## Cavia porcellus Uncharacterized protein (PGAM5)

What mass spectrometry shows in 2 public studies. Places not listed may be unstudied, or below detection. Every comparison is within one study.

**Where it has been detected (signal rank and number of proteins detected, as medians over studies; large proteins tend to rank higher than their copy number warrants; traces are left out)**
- sclera; rank 1700 of 6100 (1 study)
- retina; rank 1800 of 6600 (1 study)
- choroid; rank 1900 of 6700 (1 study)

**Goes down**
- aortic constriction plus isoproterenol heart failure vs sham control, in left ventricle free wall of guinea pig hearts: 1.3-fold (n=4)